**RAB6A (RAB6A, member RAS onco family) in Equus caballus**

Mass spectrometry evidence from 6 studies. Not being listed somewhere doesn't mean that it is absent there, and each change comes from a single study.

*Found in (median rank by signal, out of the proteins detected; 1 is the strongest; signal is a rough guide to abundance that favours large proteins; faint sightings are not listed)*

  right atrium; no. 570 of 3000 (1 study)
  left atrium; no. 660 of 2800 (2 studies, 480 to 840)
  left ventricle; no. 660 of 2700 (1 study)
  superficial digital flexor tendon; no. 1100 of 4600 (1 study)
  common digital extensor tendon; no. 1100 of 3800 (1 study)
  articular cartilage; no. 980 of 3000 (1 study)
  deep digital flexor tendon; no. 1200 of 3900 (1 study)
  endometrium; no. 1000 of 2000 (1 study)
  myofibroblasts; no. 1300 of 3200 (1 study)